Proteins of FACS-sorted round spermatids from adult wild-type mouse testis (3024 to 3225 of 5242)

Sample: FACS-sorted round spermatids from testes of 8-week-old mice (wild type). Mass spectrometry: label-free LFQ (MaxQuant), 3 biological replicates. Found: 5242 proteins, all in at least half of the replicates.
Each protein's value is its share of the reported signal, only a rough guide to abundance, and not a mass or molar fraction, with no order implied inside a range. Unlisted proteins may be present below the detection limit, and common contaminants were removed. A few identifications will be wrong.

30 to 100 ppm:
Acot8 (Acyl-coenzyme A thioesterase 8); Adpgk (ADP-dependent glucokinase); Aldh1b1 (Aldehyde dehydrogenase X, mitochondrial); Ankrd45 (Ankyrin repeat domain-containing protein 45); Anxa4 (Annexin A4); Aplp2 (Amyloid beta precursor like protein 2); Appl2 (DCC-interacting protein 13-beta); Arfgap1 (ADP-ribosylation factor GTPase-activating protein 1); Arid2 (AT-rich interactive domain-containing protein 2); Armc6 (Armadillo repeat-containing protein 6); Arpc5l (Actin-related protein 2/3 complex subunit 5-like protein); Atg2b (Autophagy-related protein 2 homolog B); Bag3 (BAG family molecular chaperone regulator 3); Bag4 (BAG family molecular chaperone regulator 4); Baz2a (Bromodomain adjacent to zinc finger domain protein 2A); Bbs5 (BBSome complex member BBS5).
Bdh1 (D-beta-hydroxybutyrate dehydrogenase, mitochondrial); Bhmt (Betaine--homocysteine S-methyltransferase 1); Blvra (Biliverdin reductase A); Bola1 (BolA-like protein 1); Bop1 (Ribosome biogenesis protein BOP1); Bpi (Bactericidal permeability-increasing protein); Brox (BRO1 domain-containing protein BROX); Cage1 (Cancer-associated gene 1 protein homolog); Capg (Macrophage-capping protein); Caprin2 (Caprin-2); Casc3 (Protein CASC3); Cat (Catalase); Cav1 (Caveolin-1); Ccdc117 (Coiled-coil domain-containing protein 117); Ccdc47 (PAT complex subunit CCDC47); Cd2ap (CD2-associated protein).
Cd55 (Complement decay-accelerating factor, GPI-anchored); Cert1 (Ceramide transfer protein); Cetn3 (Centrin-3); Ciao1 (Probable cytosolic iron-sulfur protein assembly protein CIAO1); Ciao2b (Cytosolic iron-sulfur assembly component 2B); Clip1 (CAP-Gly domain-containing linker protein 1); Coq7 (NADPH-dependent 3-demethoxyubiquinone 3-hydroxylase, mitochondrial); Cpne3 (Copine-3); Crkl (Crk-like protein); Crlf3 (Cytokine receptor-like factor 3); Cst3 (Cystatin-C); Dcaf1 (DDB1- and CUL4-associated factor 1); Dcp1a (mRNA-decapping enzyme 1A); Ddx41 (Probable ATP-dependent RNA helicase DDX41); Dkc1 (H/ACA ribonucleoprotein complex subunit DKC1); Dmap1 (DNA methyltransferase 1-associated protein 1).
Dnai4 (Dynein axonemal intermediate chain 4); Dnaja3 (DnaJ homolog subfamily A member 3, mitochondrial); Dpy19l1 (Protein C-mannosyl-transferase DPY19L1); Dtd1 (D-aminoacyl-tRNA deacylase 1); Dync2i1 (Cytoplasmic dynein 2 intermediate chain 1); Eci2 (Enoyl-CoA delta isomerase 2); Efcab5 (EF-hand calcium-binding domain-containing protein 5); Ehbp1 (EH domain-binding protein 1); Eid3 (EP300-interacting inhibitor of differentiation 3); Emc1 (ER membrane protein complex subunit 1); Epn1 (Epsin-1); Ercc1 (DNA excision repair protein ERCC-1); Exosc1 (Exosome complex component CSL4); Exosc10 (Exosome complex component 10); Exosc3 (Exosome complex component RRP40); Exosc4 (Exosome complex component RRP41).
Fam135b (Protein FAM135B); Fam187b (Protein FAM187B); Fam91a1 (Protein FAM91A1); Fbxo30 (F-box only protein 30); Fcsk (L-fucose kinase); Fkbp9 (Peptidyl-prolyl cis-trans isomerase FKBP9); Flywch2 (FLYWCH family member 2); Gatad2a (Transcriptional repressor p66 alpha); Ggh (Gamma-glutamyl hydrolase); Ghitm (Growth hormone-inducible transmembrane protein); Glb1l (Beta-galactosidase-1-like protein); Glb1l3 (Beta-galactosidase-1-like protein 3); Gon4l (GON-4-like protein); Gpx1 (Glutathione peroxidase 1); Grsf1 (G-rich sequence factor 1); Gsk3b (Glycogen synthase kinase-3 beta).
Gsta3 (Glutathione S-transferase A3); Hpf1 (Histone PARylation factor 1); Hsdl2 (Hydroxysteroid dehydrogenase-like protein 2); Hspa1b (Heat shock 70 kDa protein 1B); Ifi204 (Interferon-activable protein 204); Iqub (IQ motif and ubiquitin-like domain-containing protein); Itgb1 (Integrin beta-1); Kcmf1 (E3 ubiquitin-protein ligase KCMF1); Knstrn (Small kinetochore-associated protein); Liat1 (Protein LIAT1); Ltn1 (E3 ubiquitin-protein ligase listerin); Macf1 (Microtubule-actin cross-linking factor 1, isoforms 1/2/3/4); Man2a1 (Alpha-mannosidase 2); Mapk8 (Mitogen-activated protein kinase 8); Mccc1 (Methylcrotonoyl-CoA carboxylase subunit alpha, mitochondrial); Mia2 (Melanoma inhibitory activity protein 2).
Mix23 (Protein MIX23); Moap1 (Modulator of apoptosis 1); Mpdu1 (Mannose-P-dolichol utilization defect 1 protein); Mrpl19 (Large ribosomal subunit protein bL19m); Mta1 (Metastasis-associated protein MTA1); Myo1c (Unconventional myosin-Ic); Ncbp3 (Nuclear cap-binding protein subunit 3); Nhp2 (H/ACA ribonucleoprotein complex subunit 2); Nosip (Nitric oxide synthase-interacting protein); Nsmce2 (E3 SUMO-protein ligase NSE2); Nup160 (Nuclear pore complex protein Nup160); Nup85 (Nuclear pore complex protein Nup85); Ogg1 (N-glycosylase/DNA lyase); Osgep (tRNA N6-adenosine threonylcarbamoyltransferase); Ostf1 (Osteoclast-stimulating factor 1); Paf1 (RNA polymerase II-associated factor 1 homolog).
Pafah2 (Platelet-activating factor acetylhydrolase 2, cytoplasmic); Pcid2 (PCI domain-containing protein 2); Pde4a (3',5'-cyclic-AMP phosphodiesterase 4A); Pdlim5 (PDZ and LIM domain protein 5); Pdpk1 (3-phosphoinositide-dependent protein kinase 1); Pepd (Xaa-Pro dipeptidase); Pex5l (PEX5-related protein); Pigt (GPI-anchor transamidase component PIGT); Pitrm1 (Presequence protease, mitochondrial); Pnma1 (Paraneoplastic antigen Ma1 homolog); Pnpt1 (Polyribonucleotide nucleotidyltransferase 1, mitochondrial); Pold2 (DNA polymerase delta subunit 2); Pold3 (DNA polymerase delta subunit 3); Polr2c (DNA-directed RNA polymerase II subunit RPB3); Polr2e (DNA-directed RNA polymerases I, II, and III subunit RPABC1); Polr2h (DNA-directed RNA polymerases I, II, and III subunit RPABC3).
Ppp4r3a (Serine/threonine-protein phosphatase 4 regulatory subunit 3A); Prnd (Prion-like protein doppel); Prrc1 (Protein PRRC1); Pygb (Glycogen phosphorylase, brain form); Q5EBG8 (Uncharacterized protein C1orf50 homolog); Rab11fip1 (Rab11 family-interacting protein 1); Rab11fip2 (Rab11 family-interacting protein 2); Rab5a (Ras-related protein Rab-5A); Rab8b (Ras-related protein Rab-8B); Racgap1 (Rac GTPase-activating protein 1); Rbks (Ribokinase); Rmdn1 (Regulator of microtubule dynamics protein 1); Rpap1 (RNA polymerase II-associated protein 1); Rsrc1 (Serine/Arginine-related protein 53); Samd4b (Protein Smaug homolog 2); Scrn2 (Secernin-2).
Seh1l (Nucleoporin SEH1); Selenoh (Selenoprotein H); Sfswap (Splicing factor, suppressor of white-apricot homolog); Sh3bgrl (Adapter Sh3bgrl); Sh3kbp1 (SH3 domain-containing kinase-binding protein 1); Slc33a1 (Acetyl-coenzyme A transporter 1); Smarcb1 (SWI/SNF-related matrix-associated actin-dependent regulator of chromatin subfamily B member 1); Smarcd1 (SWI/SNF-related matrix-associated actin-dependent regulator of chromatin subfamily D member 1); Sparc (SPARC); Spata1 (Spermatogenesis-associated protein 1); Sphk2 (Sphingosine kinase 2); Stat1 (Signal transducer and activator of transcription 1); Stat3 (Signal transducer and activator of transcription 3); Stx5 (Syntaxin-5); Suco (SUN domain-containing ossification factor); Supt6h (Transcription elongation factor SPT6).
Syce2 (Synaptonemal complex central element protein 2); Syf2 (Pre-mRNA-splicing factor SYF2); Synj1 (Synaptojanin-1); Taf6l (TAF6-like RNA polymerase II p300/CBP-associated factor-associated factor 65 kDa subunit 6L); Taf9 (Transcription initiation factor TFIID subunit 9); Tagln2 (Transgelin-2); Tbc1d10a (TBC1 domain family member 10A); Tbcd (Tubulin-specific chaperone D); Tbrg4 (FAST kinase domain-containing protein 4); Tctn2 (Tectonic-2); Tdp2 (Tyrosyl-DNA phosphodiesterase 2); Tdrd3 (Tudor domain-containing protein 3); Tdrp (Testis development-related protein); Thoc3 (THO complex subunit 3); Thoc6 (THO complex subunit 6 homolog); Thoc7 (THO complex subunit 7 homolog).
Timm10b (Mitochondrial import inner membrane translocase subunit Tim10 B); Tmem38b (Trimeric intracellular cation channel type B); Top3b (DNA topoisomerase 3-beta-1); Tpp1 (Tripeptidyl-peptidase 1); Traf2 (TNF receptor-associated factor 2); Trim33 (E3 ubiquitin-protein ligase TRIM33); Trmt5 (tRNA (guanine(37)-N(1))-methyltransferase); Tubgcp2 (Gamma-tubulin complex component 2); Uap1 (UDP-N-acetylhexosamine pyrophosphorylase); Ubap1 (Ubiquitin-associated protein 1); Ube2j1 (Ubiquitin-conjugating enzyme E2 J1); Ube3c (Ubiquitin-protein ligase E3C); Ubqln4 (Ubiquilin-4); Unc119b (Protein unc-119 homolog B); Usp15 (Ubiquitin carboxyl-terminal hydrolase 15); Vps51 (Vacuolar protein sorting-associated protein 51 homolog).
Vti1b (Vesicle transport through interaction with t-SNAREs homolog 1B); Wdfy1 (WD repeat and FYVE domain-containing protein 1); Wdr4 (tRNA (guanine-N(7)-)-methyltransferase non-catalytic subunit WDR4); Wdtc1 (WD and tetratricopeptide repeats protein 1); Wfdc15a (WAP four-disulfide core domain protein 15A); Xab2 (Pre-mRNA-splicing factor SYF1); Zbbx (Zinc finger B-box domain-containing protein 1); Zfyve26 (Zinc finger FYVE domain-containing protein 26); Znrf2 (E3 ubiquitin-protein ligase ZNRF2); Zyx (Zyxin).